## 60 kDa heat shock protein, mitochondrial (HSPD1) in Macaca mulatta [H9FTU5]

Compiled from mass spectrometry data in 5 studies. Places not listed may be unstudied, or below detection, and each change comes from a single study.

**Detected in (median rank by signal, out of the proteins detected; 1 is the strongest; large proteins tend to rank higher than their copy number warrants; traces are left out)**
adrenal gland; no. 17 of 7100 (1 study)
liver; no. 27 of 4900 (1 study)
duodenum; no. 72 of 5900 (1 study)
kidney; no. 81 of 5900 (1 study)
thymus; no. 92 of 6800 (1 study)
pituitary gland; no. 100 of 7200 (1 study)
ovary; no. 81 of 4400 (1 study)
spleen; no. 100 of 6400 (1 study)
hypothalamus; no. 120 of 6100 (1 study)
heart; no. 88 of 3300 (1 study)
frontal pole; no. 140 of 6000 (1 study)
cecum; no. 150 of 6500 (1 study)
ileocecum; no. 140 of 5300 (1 study)
hippocampus; no. 150 of 5800 (1 study)
stomach; no. 160 of 6600 (1 study)
fallopian tube; no. 160 of 6400 (1 study)
superior temporal gyrus; no. 170 of 6000 (1 study)
primary visual cortex; no. 92 of 1200 (1 study)
supramarginal gyrus; no. 210 of 6200 (1 study)
pancreas; no. 200 of 5300 (1 study)
entorhinal cortex; no. 99 of 1300 (1 study)
dorsolateral prefrontal cortex; no. 92 of 1100 (1 study)
skin of back; no. 240 of 5300 (1 study)
uterus; no. 240 of 4800 (1 study)
thyroid gland; no. 300 of 5000 (1 study)
femoral vein; no. 280 of 3300 (1 study)
carotid artery; no. 320 of 4500 (1 study)
lung; no. 380 of 6200 (1 study)
facial skin; no. 300 of 3400 (1 study)
aortic arch; no. 370 of 4800 (1 study)
femoral artery; no. 360 of 3500 (1 study)
skeletal muscle; no. 330 of 2000 (1 study)
seminal plasma; no. 930 of 1600 (1 study)

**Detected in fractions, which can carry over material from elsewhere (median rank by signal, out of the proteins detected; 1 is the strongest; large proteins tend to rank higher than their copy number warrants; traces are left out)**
prefrontal cortex, heat-stable fraction; no. 170 of 1200 (1 study)

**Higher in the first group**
albumin-depleted amniotic fluid from pregnant rhesus macaques; gestation day 110 vs day 85: 2.2x (n=7)

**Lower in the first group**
albumin-depleted amniotic fluid from pregnant rhesus macaques; gestation day 135 vs day 110: 1.7x (n=7)